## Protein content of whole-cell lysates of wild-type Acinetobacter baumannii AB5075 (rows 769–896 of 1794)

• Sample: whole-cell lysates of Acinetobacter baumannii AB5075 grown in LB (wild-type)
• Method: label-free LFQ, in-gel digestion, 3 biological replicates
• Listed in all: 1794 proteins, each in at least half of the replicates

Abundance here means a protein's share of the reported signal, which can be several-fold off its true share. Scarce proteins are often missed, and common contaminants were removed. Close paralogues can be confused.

{"Symbol": "A7M79_11475", "Name": "DUF1852 domain-containing protein", "Amount (ppm)": 140, "Seen in": "3/3"}
{"Symbol": "ABUW_1205", "Name": "Aminopeptidase", "Amount (ppm)": 140, "Seen in": "3/3"}
{"Symbol": "kdgK", "Name": "2-dehydro-3-deoxygluconokinase", "Amount (ppm)": 140, "Seen in": "3/3"}
{"Symbol": "ABUW_2274", "Name": "Cupin", "Amount (ppm)": 140, "Seen in": "3/3"}
{"Symbol": "fabR_1", "Name": "Bacterial regulatory, tetR family protein", "Amount (ppm)": 140, "Seen in": "3/3"}
{"Symbol": "ruvB", "Name": "Holliday junction ATP-dependent DNA helicase RuvB", "Amount (ppm)": 130, "Seen in": "3/3"}
{"Symbol": "hpt", "Name": "Hypoxanthine phosphoribosyltransferase", "Amount (ppm)": 130, "Seen in": "3/3"}
{"Symbol": "gidA", "Name": "tRNA uridine 5-carboxymethylaminomethyl modification enzyme MnmG", "Amount (ppm)": 130, "Seen in": "3/3"}
{"Symbol": "trpB2", "Name": "Tryptophan synthase beta chain", "Amount (ppm)": 130, "Seen in": "3/3"}
{"Symbol": "ABUW_0610", "Name": "Selenoprotein O and cysteine-containing protein", "Amount (ppm)": 130, "Seen in": "3/3"}
{"Symbol": "mepM_1", "Name": "M23 family metallopeptidase", "Amount (ppm)": 130, "Seen in": "3/3"}
{"Symbol": "ybaB", "Name": "Nucleoid-associated protein A7M79_09900", "Amount (ppm)": 130, "Seen in": "3/3"}
{"Symbol": "ABUW_0096", "Name": "DUF4175 domain-containing protein", "Amount (ppm)": 130, "Seen in": "3/3"}
{"Symbol": "A7M90_00725", "Name": "Gram-negative bacterial tonB protein", "Amount (ppm)": 130, "Seen in": "3/3"}
{"Symbol": "parE", "Name": "DNA topoisomerase 4 subunit B", "Amount (ppm)": 130, "Seen in": "3/3"}
{"Symbol": "sndH2", "Name": "L-sorbosone dehydrogenase", "Amount (ppm)": 130, "Seen in": "3/3"}
{"Symbol": "ABUW_1888", "Name": "Putative trans-acting enoyl reductase", "Amount (ppm)": 130, "Seen in": "3/3"}
{"Symbol": "desA3_1", "Name": "Acyl-CoA desaturase", "Amount (ppm)": 130, "Seen in": "3/3"}
{"Symbol": "aroB", "Name": "3-dehydroquinate synthase", "Amount (ppm)": 130, "Seen in": "3/3"}
{"Symbol": "def_1", "Name": "Peptide deformylase", "Amount (ppm)": 130, "Seen in": "3/3"}
{"Symbol": "apbC", "Name": "Iron-sulfur cluster carrier protein", "Amount (ppm)": 130, "Seen in": "3/3"}
{"Symbol": "aroK", "Name": "Shikimate kinase", "Amount (ppm)": 130, "Seen in": "3/3"}
{"Symbol": "hpd", "Name": "4-hydroxyphenylpyruvate dioxygenase", "Amount (ppm)": 130, "Seen in": "3/3"}
{"Symbol": "A7M79_14530", "Name": "Uncharacterized protein", "Amount (ppm)": 130, "Seen in": "3/3"}
{"Symbol": "alaA", "Name": "Aspartate aminotransferase", "Amount (ppm)": 130, "Seen in": "3/3"}
{"Symbol": "msrB", "Name": "Peptide methionine sulfoxide reductase MsrB", "Amount (ppm)": 130, "Seen in": "3/3"}
{"Symbol": "trpC", "Name": "Indole-3-glycerol phosphate synthase", "Amount (ppm)": 130, "Seen in": "3/3"}
{"Symbol": "pdxJ", "Name": "Pyridoxine 5-phosphate synthase", "Amount (ppm)": 130, "Seen in": "3/3"}
{"Symbol": "soj", "Name": "", "Amount (ppm)": 130, "Seen in": "3/3"}
{"Symbol": "ABUW_0134", "Name": "ANK_REP_REGION domain-containing protein", "Amount (ppm)": 130, "Seen in": "3/3"}
{"Symbol": "pqqB", "Name": "Coenzyme PQQ synthesis protein B", "Amount (ppm)": 130, "Seen in": "3/3"}
{"Symbol": "ubiB_3", "Name": "ABC-1 domain protein", "Amount (ppm)": 130, "Seen in": "3/3"}
{"Symbol": "ABUW_2437", "Name": "Heme oxygenase-like protein", "Amount (ppm)": 130, "Seen in": "3/3"}
{"Symbol": "ftsK", "Name": "DNA translocase FtsK", "Amount (ppm)": 120, "Seen in": "3/3"}
{"Symbol": "pilH", "Name": "PilH", "Amount (ppm)": 120, "Seen in": "3/3"}
{"Symbol": "pfeA", "Name": "Ferric enterobactin receptor", "Amount (ppm)": 120, "Seen in": "3/3"}
{"Symbol": "yciI", "Name": "YCII-related protein", "Amount (ppm)": 120, "Seen in": "3/3"}
{"Symbol": "azoR", "Name": "FMN-dependent NADH-azoreductase", "Amount (ppm)": 120, "Seen in": "3/3"}
{"Symbol": "pyrF", "Name": "Orotidine 5-phosphate decarboxylase", "Amount (ppm)": 120, "Seen in": "3/3"}
{"Symbol": "mlaF", "Name": "Toluene tolerance efflux transporter", "Amount (ppm)": 120, "Seen in": "3/3"}
{"Symbol": "uvrB", "Name": "UvrABC system protein B", "Amount (ppm)": 120, "Seen in": "3/3"}
{"Symbol": "A7M79_11760", "Name": "Lipoprotein", "Amount (ppm)": 120, "Seen in": "3/3"}
{"Symbol": "lptB", "Name": "ABC transporter ATP-binding protein", "Amount (ppm)": 120, "Seen in": "3/3"}
{"Symbol": "A7M79_17915", "Name": "1-acyl-sn-glycerol-3-phosphate acyltransferase", "Amount (ppm)": 120, "Seen in": "3/3"}
{"Symbol": "A7M79_17815", "Name": "Uncharacterized protein", "Amount (ppm)": 120, "Seen in": "3/3"}
{"Symbol": "guaD2", "Name": "Guanine deaminase", "Amount (ppm)": 120, "Seen in": "3/3"}
{"Symbol": "qorA", "Name": "Alcohol dehydrogenase, zinc-binding", "Amount (ppm)": 120, "Seen in": "3/3"}
{"Symbol": "ABUW_3582", "Name": "LprI domain-containing protein", "Amount (ppm)": 120, "Seen in": "3/3"}
{"Symbol": "fis", "Name": "Bacterial regulatory, Fis family protein", "Amount (ppm)": 120, "Seen in": "3/3"}
{"Symbol": "ABUW_0646", "Name": "VOC family protein", "Amount (ppm)": 120, "Seen in": "3/3"}
{"Symbol": "ABUW_1455", "Name": "AAA ATPase superfamily protein", "Amount (ppm)": 120, "Seen in": "3/3"}
{"Symbol": "A7M79_03305", "Name": "Chromosome partitioning protein ParA", "Amount (ppm)": 120, "Seen in": "3/3"}
{"Symbol": "uup", "Name": "ABC transporter ATP-binding protein uup", "Amount (ppm)": 120, "Seen in": "3/3"}
{"Symbol": "aroQ", "Name": "3-dehydroquinate dehydratase", "Amount (ppm)": 120, "Seen in": "3/3"}
{"Symbol": "metN_1", "Name": "Methionine import ATP-binding protein MetN", "Amount (ppm)": 120, "Seen in": "3/3"}
{"Symbol": "ABUW_0971", "Name": "Uncharacterized protein", "Amount (ppm)": 120, "Seen in": "3/3"}
{"Symbol": "yaaA", "Name": "UPF0246 protein ABUW_1371", "Amount (ppm)": 120, "Seen in": "3/3"}
{"Symbol": "kdsB", "Name": "3-deoxy-manno-octulosonate cytidylyltransferase", "Amount (ppm)": 120, "Seen in": "3/3"}
{"Symbol": "ABUW_0602", "Name": "Uncharacterized protein", "Amount (ppm)": 120, "Seen in": "3/3"}
{"Symbol": "ydeN", "Name": "Putative hydrolase YdeN", "Amount (ppm)": 120, "Seen in": "3/3"}
{"Symbol": "A7M79_05910", "Name": "Uncharacterized protein", "Amount (ppm)": 120, "Seen in": "3/3"}
{"Symbol": "ABUW_0883", "Name": "Metallopeptidase, zinc binding", "Amount (ppm)": 120, "Seen in": "3/3"}
{"Symbol": "ABUW_3820", "Name": "Nucleotide sugar epimerase/dehydratase", "Amount (ppm)": 120, "Seen in": "3/3"}
{"Symbol": "metY", "Name": "Aminotransferase class I/II-fold pyridoxal phosphate-dependent enzyme", "Amount (ppm)": 120, "Seen in": "3/3"}
{"Symbol": "prpF", "Name": "2-methylaconitate cis-trans isomerase PrpF", "Amount (ppm)": 120, "Seen in": "3/3"}
{"Symbol": "smrA_1", "Name": "DNA mismatch repair protein MutS", "Amount (ppm)": 120, "Seen in": "3/3"}
{"Symbol": "dnaX", "Name": "DNA polymerase III subunit gamma/tau", "Amount (ppm)": 120, "Seen in": "3/3"}
{"Symbol": "yciO", "Name": "Putative translation factor", "Amount (ppm)": 120, "Seen in": "3/3"}
{"Symbol": "ABUW_4006", "Name": "Uncharacterized protein", "Amount (ppm)": 120, "Seen in": "3/3"}
{"Symbol": "thyA", "Name": "Thymidylate synthase", "Amount (ppm)": 120, "Seen in": "3/3"}
{"Symbol": "cysE_2", "Name": "Serine O-acetyltransferase", "Amount (ppm)": 120, "Seen in": "3/3"}
{"Symbol": "pta", "Name": "Phosphate acetyltransferase", "Amount (ppm)": 120, "Seen in": "3/3"}
{"Symbol": "rarA", "Name": "ATPase, AAA family", "Amount (ppm)": 120, "Seen in": "3/3"}
{"Symbol": "alrA", "Name": "2,5-didehydrogluconate reductase B", "Amount (ppm)": 120, "Seen in": "3/3"}
{"Symbol": "ABUW_0216", "Name": "Signal peptide-containing protein", "Amount (ppm)": 120, "Seen in": "3/3"}
{"Symbol": "nudC", "Name": "NAD(+) diphosphatase", "Amount (ppm)": 110, "Seen in": "3/3"}
{"Symbol": "A7M79_17800", "Name": "4-oxalocrotonate tautomerase", "Amount (ppm)": 110, "Seen in": "3/3"}
{"Symbol": "ABUW_3493", "Name": "GFA family protein", "Amount (ppm)": 110, "Seen in": "3/3"}
{"Symbol": "yxaF_2", "Name": "Putative HTH-type transcriptional regulator YxaF", "Amount (ppm)": 110, "Seen in": "3/3"}
{"Symbol": "queE", "Name": "7-carboxy-7-deazaguanine synthase", "Amount (ppm)": 110, "Seen in": "3/3"}
{"Symbol": "tolQ", "Name": "Tol-Pal system protein TolQ", "Amount (ppm)": 110, "Seen in": "3/3"}
{"Symbol": "pepN_2", "Name": "Aminopeptidase", "Amount (ppm)": 110, "Seen in": "3/3"}
{"Symbol": "ABUW_1063", "Name": "Cellulose biosynthesis cyclic di-GMP-binding regulatory protein BcsB", "Amount (ppm)": 110, "Seen in": "3/3"}
{"Symbol": "ABUW_1317", "Name": "TIGR04255 family protein", "Amount (ppm)": 110, "Seen in": "3/3"}
{"Symbol": "ydfG", "Name": "L-allo-threonine dehydrogenase", "Amount (ppm)": 110, "Seen in": "3/3"}
{"Symbol": "rlmN", "Name": "Dual-specificity RNA methyltransferase RlmN", "Amount (ppm)": 110, "Seen in": "3/3"}
{"Symbol": "nadA", "Name": "Quinolinate synthase A", "Amount (ppm)": 110, "Seen in": "3/3"}
{"Symbol": "tamB", "Name": "DUF490 domain-containing protein", "Amount (ppm)": 110, "Seen in": "3/3"}
{"Symbol": "iutA_2", "Name": "Ferric aerobactin receptor", "Amount (ppm)": 110, "Seen in": "3/3"}
{"Symbol": "ABUW_1210", "Name": "Alpha/beta hydrolase", "Amount (ppm)": 110, "Seen in": "3/3"}
{"Symbol": "thiE", "Name": "Thiamine-phosphate synthase", "Amount (ppm)": 110, "Seen in": "3/3"}
{"Symbol": "exbD_1", "Name": "Biopolymer transport ExbD/TolR family protein", "Amount (ppm)": 110, "Seen in": "3/3"}
{"Symbol": "srpH", "Name": "Serine acetyltransferase", "Amount (ppm)": 110, "Seen in": "2/3"}
{"Symbol": "ABUW_3528", "Name": "Uncharacterized protein", "Amount (ppm)": 110, "Seen in": "3/3"}
{"Symbol": "A7M90_14100", "Name": "Helix-turn-helix domain protein", "Amount (ppm)": 110, "Seen in": "3/3"}
{"Symbol": "comQ", "Name": "Fimbrial assembly protein PilQ", "Amount (ppm)": 110, "Seen in": "3/3"}
{"Symbol": "ABUW_2842", "Name": "Chemotaxis protein", "Amount (ppm)": 110, "Seen in": "3/3"}
{"Symbol": "thrH", "Name": "Bifunctional phosphoserine phosphatase/homoserine phosphotransferase ThrH", "Amount (ppm)": 110, "Seen in": "3/3"}
{"Symbol": "25_338", "Name": "Putative RND family drug transporter", "Amount (ppm)": 100, "Seen in": "3/3"}
{"Symbol": "ABUW_1943", "Name": "Nicotinamide phosphoribosyltransferase", "Amount (ppm)": 100, "Seen in": "3/3"}
{"Symbol": "metW", "Name": "Methionine biosynthesis protein", "Amount (ppm)": 100, "Seen in": "3/3"}
{"Symbol": "A7M79_17875", "Name": "Glutaredoxin 2", "Amount (ppm)": 100, "Seen in": "3/3"}
{"Symbol": "A7M79_03765", "Name": "Acetyltransferase (GNAT) family protein", "Amount (ppm)": 100, "Seen in": "3/3"}
{"Symbol": "manB", "Name": "Phosphomannomutase", "Amount (ppm)": 100, "Seen in": "3/3"}
{"Symbol": "csrA", "Name": "Translational regulator CsrA", "Amount (ppm)": 100, "Seen in": "3/3"}
{"Symbol": "murD", "Name": "UDP-N-acetylmuramoylalanine--D-glutamate ligase", "Amount (ppm)": 100, "Seen in": "3/3"}
{"Symbol": "surE_1", "Name": "5-nucleotidase SurE", "Amount (ppm)": 100, "Seen in": "3/3"}
{"Symbol": "ABUW_3292", "Name": "Ribosome-associated protein", "Amount (ppm)": 100, "Seen in": "3/3"}
{"Symbol": "miaB", "Name": "tRNA-2-methylthio-N(6)-dimethylallyladenosine synthase", "Amount (ppm)": 100, "Seen in": "3/3"}
{"Symbol": "cysN", "Name": "Sulfate adenylyltransferase subunit 1", "Amount (ppm)": 100, "Seen in": "3/3"}
{"Symbol": "ilvA", "Name": "L-threonine dehydratase", "Amount (ppm)": 100, "Seen in": "3/3"}
{"Symbol": "lpxD", "Name": "UDP-3-O-acylglucosamine N-acyltransferase", "Amount (ppm)": 100, "Seen in": "3/3"}
{"Symbol": "dhfrIII", "Name": "Dihydrofolate reductase", "Amount (ppm)": 99, "Seen in": "3/3"}
{"Symbol": "A7M79_08610", "Name": "Endonuclease", "Amount (ppm)": 99, "Seen in": "3/3"}
{"Symbol": "A7M79_16315", "Name": "DUF924 domain-containing protein", "Amount (ppm)": 99, "Seen in": "3/3"}
{"Symbol": "A7M79_12335", "Name": "UPF0149 family protein", "Amount (ppm)": 99, "Seen in": "3/3"}
{"Symbol": "gshA", "Name": "Glutamate--cysteine ligase", "Amount (ppm)": 99, "Seen in": "3/3"}
{"Symbol": "betI", "Name": "HTH-type transcriptional regulator BetI", "Amount (ppm)": 99, "Seen in": "3/3"}
{"Symbol": "algC", "Name": "Phosphomannomutase", "Amount (ppm)": 99, "Seen in": "3/3"}
{"Symbol": "proB", "Name": "Glutamate 5-kinase", "Amount (ppm)": 98, "Seen in": "3/3"}
{"Symbol": "A7M79_06610", "Name": "Glyoxalase", "Amount (ppm)": 98, "Seen in": "3/3"}
{"Symbol": "cmpR_1", "Name": "HTH-type transcriptional activator CmpR", "Amount (ppm)": 98, "Seen in": "3/3"}
{"Symbol": "prfB", "Name": "Peptide chain release factor 2", "Amount (ppm)": 98, "Seen in": "3/3"}
{"Symbol": "ABUW_1994", "Name": "Uncharacterized protein", "Amount (ppm)": 98, "Seen in": "3/3"}
{"Symbol": "A7M79_10395", "Name": "MxaD family protein", "Amount (ppm)": 97, "Seen in": "3/3"}
{"Symbol": "coaD", "Name": "Phosphopantetheine adenylyltransferase", "Amount (ppm)": 97, "Seen in": "3/3"}
{"Symbol": "mnmA", "Name": "tRNA-specific 2-thiouridylase MnmA", "Amount (ppm)": 96, "Seen in": "3/3"}
{"Symbol": "mmuM", "Name": "Homocysteine S-methyltransferase", "Amount (ppm)": 96, "Seen in": "3/3"}